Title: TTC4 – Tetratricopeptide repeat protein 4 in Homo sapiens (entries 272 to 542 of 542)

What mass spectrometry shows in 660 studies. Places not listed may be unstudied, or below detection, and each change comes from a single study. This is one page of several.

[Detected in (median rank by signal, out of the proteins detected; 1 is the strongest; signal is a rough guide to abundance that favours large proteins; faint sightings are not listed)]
- OCI-AML3 cells; #2700 of 4300 (3 studies, 2400 to 2800)
- skin fibroblasts; #3100 of 5700 (3 studies, 2400 to 3700)
- pluripotent stem cells; #3100 of 5600 (1 study)
- LNCaP cells; #3300 of 6300 (5 studies, 2400 to 4100)
- HFFF-TERT fibroblasts (Homo sapiens with Human betaherpesvirus 5); #3400 of 7000 (2 studies, 2500 to 4300)
- SaOS-2 cells; #3400 of 7000 (1 study)
- melanoma; #3600 of 7400 (2 studies, 2800 to 4200)
- MDA-MB-231-LM2 cells; #3100 of 5600 (1 study)
- pericytes (Homo sapiens with Severe acute respiratory syndrome coronavirus 2); #3300 of 6500 (1 study)
- OPM-2 cells; #3700 of 8100 (1 study)
- leukemic stem/progenitor cells; #3700 of 7800 (1 study)
- pericytes (Homo sapiens with Human immunodeficiency virus 1 with Severe acute respiratory syndrome coronavirus 2); #3400 of 6500 (1 study)
- medulloblastoma; #3800 of 8200 (1 study)
- HPNE cells; #3000 of 4900 (1 study)
- SNU-423 cells; #3400 of 6600 (1 study)
- medulloblastoma tumor; #3900 of 8300 (1 study)
- colorectal tumor; #4200 of 10000 (1 study)
- HEK293A cells; #2800 of 4400 (1 study)
- skin organoid epidermis; #3600 of 7100 (1 study)
- H441 cells; #3800 of 7700 (2 studies, 3600 to 3900)
- A375R cells; #3200 of 5600 (1 study)
- iPSC-derived cardiac cells; #3500 of 6800 (1 study)
- Huh7 cells; #3700 of 7500 (8 studies, middle half 3500 to 4400)
- HBEC3-KT cells; #2900 of 4600 (1 study)
- HCT-15 cells; #3300 of 5900 (2 studies, 2300 to 4400)
- H9 embryonic stem cells; #2900 of 4600 (1 study)
- EOL-1 cells; #3300 of 5900 (1 study)
- mesenchymal stem cells; #3600 of 6900 (2 studies, 2900 to 4300)
- luminal progenitor cells; #3300 of 5800 (1 study)
- iPSC-derived cardiomyocytes; #4100 of 8600 (2 studies, 2800 to 5300)
- Huh7 cells (Homo sapiens with MERS coronavirus); #3600 of 6900 (1 study)
- T47D cells; #3300 of 5700 (4 studies, 2900 to 3700)
- LS1034 cells; #3900 of 7900 (1 study)
- KURAMOCHI cells; #3200 of 5100 (1 study)
- hESC-derived organoids; #3800 of 7200 (1 study)
- mobilized peripheral blood CD34+ cells; #4100 of 8300 (1 study)
- retinal pigment epithelium; #3800 of 7100 (1 study)
- THP-1 macrophages; #3300 of 5500 (5 studies, 1600 to 3800)
- neural stem cells; #4100 of 8400 (2 studies, 4000 to 4200)
- TIG-3 cells; #3600 of 6700 (1 study)
- glioblastoma cells; #4200 of 8700 (2 studies, 2900 to 5400)
- CD8+ CAR-T cells; #3600 of 6400 (1 study)
- gastric cancer cell lines; #3900 of 7500 (1 study)
- THP-1 cells (Homo sapiens with Semliki Forest virus); #3200 of 4900 (1 study)
- sperm; #3700 of 6800 (2 studies, 1600 to 5900)
- HFFF-TERT fibroblasts (Homo sapiens with human cytomegalovirus); #3400 of 5800 (1 study)
- SW1990 cells; #3800 of 7000 (1 study)
- SK-N-BE(2) cells (Homo sapiens with Human alphaherpesvirus 3); #3400 of 5600 (1 study)
- midbrain organoids; #3600 of 6300 (1 study)
- A549 cells (Homo sapiens with Influenza A virus); #3800 of 7100 (4 studies, 2600 to 5100)
- LM3 cells; #3300 of 5300 (1 study)
- peripheral blood mononuclear cells; #3400 of 5500 (2 studies, 3200 to 3700)
- cerebral organoids; #4000 of 7700 (2 studies, 3600 to 4500)
- HFFF2 cells (Homo sapiens with Human betaherpesvirus 5); #3800 of 6800 (1 study)
- MRC-5 cells (Homo sapiens with Simian adenovirus Y25 with Severe acute respiratory syndrome coronavirus 2); #3600 of 5900 (1 study)
- BJ-5ta cells; #3700 of 6400 (1 study)
- HaCaT cells (Homo sapiens with Human alphaherpesvirus 1); #3500 of 5800 (1 study)
- aortic endothelial cells; #4300 of 8600 (1 study)
- brain endothelial cells; #4300 of 8500 (1 study)
- colon organoids; #4000 of 7500 (1 study)
- BE(2)-C cells; #4000 of 7400 (1 study)
- Hep3B2.1-7 cells; #3800 of 6600 (1 study)
- microglia; #4000 of 7200 (1 study)
- AsPC-1 cells; #3900 of 6700 (1 study)
- fibroblasts (Homo sapiens with Human betaherpesvirus 5); #3900 of 6900 (1 study)
- CD4+ CAR-T cells; #3400 of 5100 (1 study)
- RCC4 cells; #3800 of 6300 (1 study)
- kidney endothelial cells; #4400 of 8500 (1 study)
- NCI-H660 cells; #4600 of 9500 (1 study)
- Huh7 cells (Homo sapiens with SARS coronavirus); #3800 of 6500 (1 study)
- lung; #4700 of 9800 (2 studies, 4300 to 5200)
- induced neurons; #4500 of 8700 (2 studies, 4200 to 4800)
- bronchial epithelial cells; #3600 of 5500 (1 study)
- A549 cells (Homo sapiens with Human adenovirus C serotype 5); #3600 of 5600 (1 study)
- pericytes; #3900 of 6500 (1 study)
- SK-MEL-2 cells; #3900 of 6600 (1 study)
- endothelial colony forming cells; #4400 of 8300 (1 study)
- NCI-H292 cells; #3800 of 6000 (1 study)
- SU.86.86 cells; #4400 of 7900 (1 study)
- A549 cells (Homo sapiens with Influenza B virus); #3600 of 5300 (1 study)
- Ewing sarcoma cells; #4200 of 7300 (1 study)
- liver sinusoidal endothelial cells; #4100 of 6800 (1 study)
- bronchial epithelial cells (Homo sapiens with Severe acute respiratory syndrome-related coronavirus); #3600 of 5400 (1 study)
- A549-ACE2 cells (Homo sapiens with Severe acute respiratory syndrome-related coronavirus); #3700 of 5700 (1 study)
- MRC-5 cells; #3800 of 5900 (1 study)
- pleura; #3700 of 5500 (1 study)
- lung endothelial cells; #4600 of 8500 (1 study)
- lentoid bodies; #4700 of 8700 (1 study)
- synovial membrane; #4200 of 7000 (1 study)
- granulosa cells; #3800 of 5700 (1 study)
- iPSC-derived astrocytes (Homo sapiens with JC polyomavirus); #4400 of 7600 (1 study)
- SK-BR-3 cells; #3800 of 5700 (2 studies)
- ARPE-19 cells; #4100 of 6600 (2 studies, 3400 to 4900)
- pancreas; #4100 of 6400 (1 study)
- iPSC-derived neuronal cells; #4500 of 7600 (1 study)
- EBC-1 cells; #4300 of 7100 (1 study)
- peripheral blood leukemia cells; #3900 of 5600 (1 study)
- OV81.2 cells; #4400 of 7200 (1 study)
- iPSC-derived macrophages; #5000 of 9100 (1 study)
- cardiac endothelial cells; #4800 of 8400 (1 study)
- LNCaP AI cells; #4400 of 6700 (1 study)
- ovarian tumor; #5000 of 8900 (1 study)
- CD4+ T cells; #4700 of 7700 (2 studies, 4600 to 4700)
- Merkel cell carcinoma xenograft tumor (Homo sapiens with Mus musculus); #5500 of 11000 (1 study)
- MelJuSo cells; #4400 of 6700 (1 study)
- organotypic epidermis; #4400 of 6700 (1 study)
- liver endothelial cells; #5000 of 8400 (1 study)
- blood outgrowth endothelial cells; #5000 of 8300 (1 study)
- skin tumor; #4400 of 6500 (1 study)
- HMC3 cells; #4900 of 8100 (2 studies, 4500 to 5400)
- patient-derived tumoroids; #4500 of 6600 (1 study)
- iPSC-derived neural cells; #5000 of 8300 (1 study)
- KM12 cells; #4500 of 6700 (1 study)
- valve interstitial cells; #4900 of 7600 (1 study)
- iPSC-derived dopaminergic neurons; #5300 of 8800 (1 study)
- D283 Med cells; #5500 of 9600 (1 study)
- VCaP cells; #5000 of 7100 (1 study)
- BT-20 cells; #5400 of 8100 (1 study)
- head and neck squamous cell carcinoma tumor; #5800 of 9200 (1 study)
- TT cells; #5700 of 8100 (1 study)

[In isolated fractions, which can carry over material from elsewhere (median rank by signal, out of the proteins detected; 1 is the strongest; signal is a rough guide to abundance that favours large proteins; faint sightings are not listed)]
- HEK293F cells, cytoplasm; #920 of 5700 (1 study)
- fibroblasts, cytosol; #1200 of 6100 (1 study)
- fibroblasts, cytosol (Homo sapiens with Murine respirovirus); #1200 of 5900 (1 study)
- HEK293T cells, microsomes; #1600 of 6400 (1 study)
- K562 cells, NP-40-soluble fraction; #1500 of 5400 (1 study)
- IMR-90 cells, insoluble fraction; #2000 of 7300 (1 study)

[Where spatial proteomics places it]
- cytosol; U2OS cells, Flp-In 293 cells, HEK293 cells, SGBS preadipocytes, CFBE41o- cells, A549 cells

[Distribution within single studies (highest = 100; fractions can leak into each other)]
- haematopoietic and lymphoid cancer cell lines 100, pleura cancer cell lines 57, prostate cancer cell lines 56, soft tissue cancer cell lines 52, down to biliary tract cancer cell lines 25
- U-937 cells 100, UT-7 cells 84, HEL92.1.7 cells 79, SKM-1 cells 67, down to EOL-1 cells 27
- SK-MEL-3 cells 100, G-361 cells 88, RPMI-7951 cells 80, SH-4 cells 78, down to A375 cells 49
- KYSE-270 cells 100, COR-L24 cells 21, SU.86.86 cells 13, TT cells 5
- HEK293T cells 100, Jurkat cells 52, CAL-33 cells 46, SK-N-AS cells 34
- HEK293T cells 100, HCT116 cells 86, U2OS cells 53, RPE1 cells 40
- HuH-6 cells 100, HuH-1 cells 91, PH5CH hepatocytes 88, PLC/PRF/5 cells 83, down to Hep3B cells 23
- LPS141 cells 100, K562 cells 79, A431 cells 78, Jurkat cells 77, down to MCF7 cells 29
- PANC-1 cells 100, MIA PaCa-2 cells 88, HPAC cells 85, Panc 10.05 cells 84, down to AsPC-1 cells 42
- PH5CH-LTm cells 100, PH5CM-LTb1 cells 100, Huh-6 cells 92, HuH-1 cells 84, down to Hep3B cells 21
- ES-2 cells 100, JHOC-5 cells 76, OVSAHO cells 59, A2780 cells 57, down to KURAMOCHI cells 40
- fractions of neural stem cells: cytosol 100, whole 68, nucleus 28
- fractions of HEK293T cells: whole 100, microsomes 74, REEP5-positive ER membrane vesicles 56

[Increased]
- EBV infection (2 days) vs uninfected [primary B cells isolated from human peripheral blood and cultured]: 2.2× (n=3)
- EBV infection (4 days) vs uninfected [primary B cells isolated from human peripheral blood and cultured]: 2.2× (n=3)
- EBV infection (7 days) vs uninfected [primary B cells isolated from human peripheral blood and cultured]: 1.9× (n=3)
- EBV infection (14 days) vs uninfected [primary B cells isolated from human peripheral blood and cultured]: 1.5× (n=3)
- SARS-CoV-2 infection (24 h) vs mock [human Calu-3 cells]: 1.5× (n=3)
- iPSC 201B7 vs parental dermal fibroblasts [human induced pluripotent stem cells 201B7 vs human dermal fibroblasts HDF1388 in culture]: 2× (n=3)
- passage 0 vs day 17 of differentiation [human induced pluripotent stem cells differentiated into keratinocytes in culture]: 1.7× (n=5)
- hepatocellular carcinoma tumor vs adjacent non-tumor tissue [liver tissue from patients with hepatocellular carcinoma]: 2× (n=124)
- lung tumor vs normal tumor-adjacent tissue [lung tissue of non-small cell lung cancer patients]: 1.8× (n=25)
- stimulation (anti-CD3/CD28, IL-12, IL-18, 18 h) vs IL-2 only [IL-2 expanded human MAIT cells isolated from blood and cultured]: 1.8× (n=4)
- wild-type CXCR4 overexpression vs control [human MDA-MB-231 breast cancer cells]: 2.7× (n=3)
- IGF1 supplementation vs none, day 3 of differentiation [primary human myotubes differentiated in culture from skeletal muscle myoblasts in serum-free medium]: 1.5× (n=4)
- STAU1 knockdown vs control [human RD embryonal rhabdomyosarcoma cells]: 2.5× (n=3)
- 48 h after enzymatic dissociation vs undissociated monolayer [human induced pluripotent stem cell-derived retinal pigment epithelium monolayers]: 1.6× (n=3)
- TBXT-inhibiting DARPin D4 vs control DARPin E3_5, both with non-targeting sgRNA [human UM-Chor1 chordoma cells expressing Cas9]: 1.7× (n=3)

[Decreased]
- 6 Gy irradiation (48 h) vs untreated, in PBRM1 knockout cells [human 1BR3-hTERT immortalized fibroblasts]: 1.7× (n=2)
- PR8 virus with NS1 F103/M106 infection vs mock [human A549 cells]: 1.6× (n=6)
- RTCB knockout vs non-targeting control, both pre-treated with interferon alpha [human A549 lung adenocarcinoma cells pre-treated with interferon alpha]: 1.6× (n=4)
- SARS-CoV-2 infection (24 h) vs mock [human A549-ACE2 cells]: 1.8× (n=4)
- osteogenic induction for 14 days vs growth medium (day 0), control shRNA cells [human ASC/TERT1 adipose-derived mesenchymal stem cells carrying a control shRNA vector]: 1.6× (n=3)
- 1% O2 vs 20% O2 for 7 days [primary human coronary artery endothelial cells cultured for 7 days]: quantified only in 20% O2 (n=5)
- cortical organoids (IDMA medium) vs undifferentiated iPSCs [10-week cortical organoids differentiated from human induced pluripotent stem cells vs human induced pluripotent stem cells (UCLiOO017-A-1 line)]: 97× (n=3)
- FBL knockdown vs scrambled control, 96 h [cultured human cells]: 1.3× (n=3)
- 14 days of differentiation (PBS) vs undifferentiated [human neural stem cells differentiated in culture for 14 days vs human neural stem cells in culture]: 1.7× (n=3)
- embryoid body differentiation vs undifferentiated stem cells [embryoid bodies differentiated from human HS980 embryonic stem cells vs human HS980 embryonic stem cells]: 1.4× (n=3)
- YRDC knockdown vs control knockdown, both in high threonine medium [human GSC456 glioblastoma stem cells]: 1.3× (n=4)
- gefitinib-resistant HCC827/GR vs parental HCC827 [human HCC827 lung adenocarcinoma cells]: 2.8× (n=3)
- MRPS27 knockout vs wild type [human HEK293 cells]: quantified only in wild-type (n=4)
- BI03058451 (1 µM, 24 h) vs DMSO [human HEK293 cells]: 1.6× (n=3)
- cycloheximide (100 µg/ml, 24 h) vs DMSO [human HEK293 cells]: 1.4× (n=3)
- CC-885 (1 µM, 24 h) vs DMSO [human HEK293 cells]: 1.7× (n=3)
- 14 days on 3D PDMS scaffolds vs day 0 [CD34-positive hematopoietic stem cells from mobilized peripheral blood of healthy donors, expanded in vitro]: 1.6× (n=4)
- narciclasine (24 h) vs DMSO [human HMC3 microglial cells]: 1.5× (n=3)
- Torin2 (24 h) vs DMSO [human HMC3 microglial cells]: 1.6× (n=3)
- ionizing radiation-induced senescence vs proliferating cells [human hTERT RPE-1 retinal pigment epithelial cells]: 2.4× (n=4)
- induced hepatocytes vs iPSCs, both control [induced hepatocytes differentiated from human iPSCs in culture vs human induced pluripotent stem cells]: 2.7× (n=5)
- Ngn2-induced neurons (18 days) vs hiPSCs [human hiPSC-derived Ngn2-induced neurons vs human hiPSCs]: 4.9× (n=2)
- day 2 vs day 0 of neuronal differentiation [H9 human embryonic stem cells differentiating into induced neurons by NGN2 induction]: 1.4× (n=2)
- day 4 vs day 0 of neuronal differentiation [H9 human embryonic stem cells differentiating into induced neurons by NGN2 induction]: 1.5× (n=2)
- day 6 vs day 0 of neuronal differentiation [H9 human embryonic stem cells differentiating into induced neurons by NGN2 induction]: 1.8× (n=2)
- day 8 vs day 0 of neuronal differentiation [H9 human embryonic stem cells differentiating into induced neurons by NGN2 induction]: 1.6× (n=2)
- day 12 vs day 0 of neuronal differentiation [H9 human embryonic stem cells differentiating into induced neurons by NGN2 induction]: 2.5× (n=2)
- day 7 of neuronal induction vs undifferentiated iPSCs [human iPSC-derived cells carrying doxycycline-inducible NGN2, cultured feeder-free]: 4.1× (n=3)
- day 14 of neuronal induction vs undifferentiated iPSCs [human iPSC-derived cells carrying doxycycline-inducible NGN2, cultured feeder-free]: 3.4× (n=3)
- day 60 vs day 5 of maturation, wild type [human iPSC-derived cardiomyocytes]: quantified only in WT day 5 (n=3)
- day 60 vs day 5 of maturation, cTnC D65A mutant [human iPSC-derived cardiomyocytes]: 22× (n=3)
- day 17 of differentiation vs day 0 [human induced pluripotent stem cells differentiated into keratinocytes in culture]: 2.6× (n=5)
- day 7 of neuronal differentiation vs undifferentiated iPSCs [human KOLF2.1J iPSCs differentiated into neurons in culture]: 3.1× (n=5)
- day 10 of neuronal differentiation vs undifferentiated iPSCs [human KOLF2.1J iPSCs differentiated into neurons in culture]: 3.5× (n=5)
- day 14 of neuronal differentiation vs undifferentiated iPSCs [human KOLF2.1J iPSCs differentiated into neurons in culture]: 4.8× (n=5)
- day 21 of neuronal differentiation vs undifferentiated iPSCs [human KOLF2.1J iPSCs differentiated into neurons in culture]: 4× (n=5)
- day 28 of neuronal differentiation vs undifferentiated iPSCs [human KOLF2.1J iPSCs differentiated into neurons in culture]: 3.7× (n=5)
- day 5 vs day 0 of doxycycline-induced NGN3 differentiation [human NGN3-inducible iPSC-derived neurons (NGN3m line) differentiated in culture]: 1.7× (n=3)
- day 5 vs day 3 of doxycycline-induced NGN3 differentiation [human NGN3-inducible iPSC-derived neurons (NGN3m line) differentiated in culture]: 2.1× (n=3)
- day 7 of differentiation vs day 0 iPSCs [human Ff-I01 iPSCs differentiated into hepatocyte-like cells in 2D culture]: 2.1× (n=3)
- day 9 of differentiation vs day 0 iPSCs [human Ff-I01 iPSCs differentiated into hepatocyte-like cells in 2D culture]: 2.3× (n=3)
- day 11 of differentiation vs day 0 iPSCs [human Ff-I01 iPSCs differentiated into hepatocyte-like cells in 2D culture]: 3× (n=3)
- day 13 of differentiation vs day 0 iPSCs [human Ff-I01 iPSCs differentiated into hepatocyte-like cells in 2D culture]: 3.6× (n=3); this study has 2 more such comparisons
- pitavastatin (24 h) vs DMSO, in BRAF-inhibitor resistant cells [human K029A melanoma cells]: 1.3× (n=3)
- PMA vs untreated, in SNORD98-inactivated cells [human K562 cells with SNORD98 gene inactivated]: 1.5× (n=4)
- PMA vs untreated, in SNORD91A-inactivated cells [human K562 cells with SNORD91A gene inactivated]: 2× (n=4)
- differentiation day 1 (24 h) vs proliferating myoblasts (day -1) [immortalized human KM155C25 skeletal muscle satellite cells]: 1.5× (n=3)
- differentiation day 2 (48 h) vs proliferating myoblasts (day -1) [immortalized human KM155C25 skeletal muscle satellite cells]: 1.4× (n=3)
- differentiation day 3 (72 h) vs proliferating myoblasts (day -1) [immortalized human KM155C25 skeletal muscle satellite cells]: 1.4× (n=3)
- differentiation day 4 (96 h) vs proliferating myoblasts (day -1) [immortalized human KM155C25 skeletal muscle satellite cells]: 1.6× (n=3)
- 10 nM R1881 vs ethanol vehicle [human LNCaP cells grown in charcoal-stripped serum medium]: 1.7× (n=3)
- compound T (48 h) vs DMSO [human LNCaP cells]: 1.5× (n=3)
- day 15 of differentiation vs day 0, wild type [human LUHMES cells differentiated towards neurons in culture]: 2× (n=3)
- co-culture with neural progenitor cells vs spheroids alone [human MCF-7 breast cancer cells FACS-sorted from 3D spheroids]: 1.3× (n=4)
- STARD7 shRNA knockdown vs control shRNA [human MCF7 breast cancer cells]: 2× (n=3)
- palbociclib (7 days) vs DMSO, in serum-containing medium [human MDA-MB-231 breast cancer cells]: 2.4× (n=2)
- palbociclib (7 days) vs DMSO, serum-free medium for the last 24 h [human MDA-MB-231 breast cancer cells]: 1.8× (n=3)
- E14 (1 µM, 18 h) vs DMSO [human MM.1S multiple myeloma cells]: 1.8× (n=4)
- 100 nM crenolanib vs DMSO control [extracellular vesicles secreted by human MOLM-14 acute myeloid leukemia cells]: 2.1× (n=3)
- RMC-7977 (168 h) vs DMSO [human PANC-1 pancreatic cancer cells]: 1.7× (n=3)
- 500 nM brequinar (7 days) vs DMSO [human PaTu-8902 pancreatic cancer cells]: 1.6× (n=3)
- 5 uM brequinar (7 days) vs DMSO [human PaTu-8902 pancreatic cancer cells]: 1.4× (n=3)
- 5 uM brequinar (24 h) vs DMSO [human PaTu-8988T pancreatic cancer cells]: 1.3× (n=3)
- day 3 vs day 0 of neuronal induction, 2D culture [human ReNcell neural stem cells differentiated into neurons]: 2.1× (n=2)
- day 8 vs day 0 of neuronal induction, 2D culture [human ReNcell neural stem cells differentiated into neurons]: 2.3× (n=2)
- day 18 vs day 0 of neuronal induction, 2D culture [human ReNcell neural stem cells differentiated into neurons]: 1.8× (n=2)
- day 3 vs day 0 of neuronal induction, 3D culture [human ReNcell neural stem cells differentiated into neurons]: 1.3× (n=2)
- palbociclib 6 days vs 2 days [human RPE1 cells arrested in G1 with palbociclib]: 1.4× (n=3)
- differentiated vs undifferentiated, wild type [human SH-SY5Y neuroblastoma cells]: 1.7× (n=3)
- hypoxia vs normoxia, both at pH 6.4 [human SW1222 colorectal cancer cells]: 1.5× (n=3)
- Semliki Forest virus infection vs mock [human THP-1 cells]: 1.5× (n=4)
- PMA-differentiated M0 macrophages vs undifferentiated THP-1 monocytes [PMA-differentiated human THP-1 macrophages vs human THP-1 cells]: 1.8× (n=3)
- temozolomide for 6 days vs untreated [human U251 glioblastoma cells under continuous temozolomide treatment]: 2.1× (n=5)

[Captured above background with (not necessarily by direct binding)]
- TurboID-KCNK3 pull-down vs YFP or empty-vector control [streptavidin pull-downs of biotinylated proteins from human cells expressing TurboID constructs]: 5.3× (n=4)
- RAF1-TurboID vs GFP-TurboID, both in full medium [streptavidin pull-downs of biotinylated proteins from human cells with doxycycline-inducible TurboID fusions]: 3.3× (n=3)
- RAF1-TurboID vs GFP-TurboID, both serum starved for 20 h [streptavidin pull-downs of biotinylated proteins from human cells with doxycycline-inducible TurboID fusions]: 4.4× (n=3)
- RAF1-TurboID vs GFP-TurboID, both amino acid starved for 30 min [streptavidin pull-downs of biotinylated proteins from human cells with doxycycline-inducible TurboID fusions]: 4.2× (n=3)
- RAF1 K375M-TurboID vs GFP-TurboID, both in full medium [streptavidin pull-downs of biotinylated proteins from human cells with doxycycline-inducible TurboID fusions]: 12× (n=3); this study has 5 more such comparisons
- ATP5A pull-down vs mitochondrial-targeted control, empty vector, DMSO [streptavidin pull-downs of mitochondrial fractions from human cultured cells expressing TurboID (BF) fusions]: 3.5× (n=3)
- METTL3-BirA* (C-terminal) pull-down vs NLS-BirA* [streptavidin BioID pull-downs from human HEK293 T-REx Flp-In cells]: quantified only in METTL3 C-term (n=4)
- GSK3B pull-down vs mouse IgG, both DMSO 30 min [immunoprecipitates from human HCT116 cells]: quantified only in GSK3B DMSO (n=4)
- TurboID-CFTR WT pull-down vs non-transfected cells [streptavidin pull-downs of biotinylated proteins from human HEK293 cells]: quantified only in TurboID-CFTR WT (n=4)
- HA-miniTurboID-DPP9 S730A pull-down vs cells without bait, both with thapsigargin [streptavidin pull-downs of biotinylated proteins from human HEK293 DPP9 knockout Flp-In T-REx cells]: 10× (n=2)
- AMP-Rlig1 pull-down vs bead control, menadione-treated cells [pull-downs with recombinant AMP-Rlig1 from lysates of human HEK293 Rlig1-knockout cells vs pull-downs with beads alone from lysates of human HEK293 Rlig1-knockout cells]: 4× (n=3)
- K57A-Rlig1 pull-down vs bead control, menadione-treated cells [pull-downs with recombinant K57A-Rlig1 from lysates of human HEK293 Rlig1-knockout cells vs pull-downs with beads alone from lysates of human HEK293 Rlig1-knockout cells]: 8.1× (n=3)
- anti-SSBP1 antibody vs control IgG [antibody-guided proximity-labeling pull-downs from human HEK293T cells]: quantified only in SSBP1 antibody (n=3)
- anti-TOMM20 antibody vs control IgG [antibody-guided proximity-labeling pull-downs from human HEK293T cells]: 6.5× (n=3)
- TwinStrep-AMPK alpha1 pull-down vs vector control pull-down [Strep affinity pull-downs from human HEK293T cells]: 4× (n=3)
- BirA*-PHF21A pull-down vs BirA*-NLS [streptavidin pull-downs from human HEK293T cells transiently expressing BirA* fusion proteins]: 2.9× (n=3)
- FLAG-USP19 pull-down vs FLAG-MXRA8 pull-down [anti-FLAG pull-downs from human HEK293T cells]: 6.2× (n=4)
- AKAP2 pull-down vs empty vector pull-down [Strep-Tactin pull-downs from human HEK293T cells]: 4.1× (n=3)
- IRE1β-TurboID vs V5-TurboID control, both with DMSO [streptavidin pull-downs of biotinylated proteins from human HMC-1.2 mast cell leukemia cells expressing IRE1β-TurboID vs streptavidin pull-downs of biotinylated proteins from human HMC-1.2 mast cell leukemia cells expressing V5-TurboID]: quantified only in IRE1b DMSO (n=3)
- TurboID-Δ133p53α pull-down vs TurboID alone [streptavidin pull-downs from human U2OS Flp-In T-REx cells expressing TurboID fusions, induced with tetracycline for 24 h]: quantified only in Δ133p53α (n=3)

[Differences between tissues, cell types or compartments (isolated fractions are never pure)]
- nucleus vs cytosol, resting cells [Homo sapiens CD4+ T cells]: 3.9× lower (n=3)
- membrane/organelle fraction vs cytosol, resting cells [Homo sapiens CD4+ T cells]: 2.3× lower (n=3)
- HCT116 vs HCT15 cells, both with BSA vehicle [Homo sapiens]: 1.6× higher (n=6)
- nuclear fraction vs cytoplasmic fraction [Homo sapiens HEK293F cells]: 3.1× lower (n=4)
- microsomes vs cell lysate [human HEK293T cells expressing cleavable epitope-tagged REEP5]: 1.4× lower (n=3)
- microsomes vs cell lysate [human HEK293T cells expressing cleavable epitope-tagged SEC61b]: 1.5× lower (n=3)
- HLE cells vs PH5CH hepatocytes [Homo sapiens]: 1.7× lower (n=3)
- hiPS cells vs HEK293 cells, both carrying inducible KRAB-dCas9 [Homo sapiens]: 2× lower (n=3)
- nucleus vs whole cell input [human neural stem cells]: 2.1× lower (n=4)
- nucleus vs cytosol [human neural stem cells]: 3.1× lower (n=4)
- RKO cells vs iPSCs [Homo sapiens]: 1.4× higher (n=3)

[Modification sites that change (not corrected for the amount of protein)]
- S10 phosphorylation (O95801): copanlisib plus subasumstat (24 h) vs vehicle control (24 h) [human pancreatic ductal adenocarcinoma cells]: 2.3× lower (n=3)
- S16 phosphorylation (O95801): okadaic acid vs untreated [human retinal pigment epithelial cells]: 3.4× higher (n=3)
- S267 phosphorylation (O95801): brigatinib (2.5 µM, 24 h) vs untreated [human OVCAR-8 ovarian cancer cells]: 2× lower (n=3)
- S51 phosphorylation (O95801): CT45 siRNA vs control siRNA, untreated [human 59M ovarian cancer cells]: 1.7× lower (n=4)
- S51 phosphorylation (O95801): SARS-CoV-2 infection (24 h) vs mock [human A549-ACE2 cells]: 1.7× lower (n=3)
- S51 phosphorylation (O95801): 10% serum (10 min) vs untreated [human ML-1 cells]: 1.6× lower (n=4)
- S51 phosphorylation (O95801): cisplatin for 24 h vs untreated, V5 control cells [human OVCAR5 ovarian cancer cells]: 2.4× lower (n=4)
- S51 phosphorylation (O95801): cisplatin for 24 h vs untreated, V5-CT45 cells [human OVCAR5 ovarian cancer cells]: 2.3× lower (n=4)
- S51 phosphorylation (O95801): USP7 inhibitor (4 h) vs untreated [human retinal pigment epithelial cells]: 1.5× higher (n=2)
- S51 phosphorylation (O95801): okadaic acid vs untreated [human retinal pigment epithelial cells]: 1.8× higher (n=3)
- S51 phosphorylation (O95801): LB-100 (4 µM, 12 h) vs untreated [human SW-480 colorectal adenocarcinoma cells]: 2.1× higher (n=4)
- S51 phosphorylation (O95801): MRTX1257 (72 h) vs DMSO [human SW837 colorectal cancer cells]: 1.8× lower (n=4)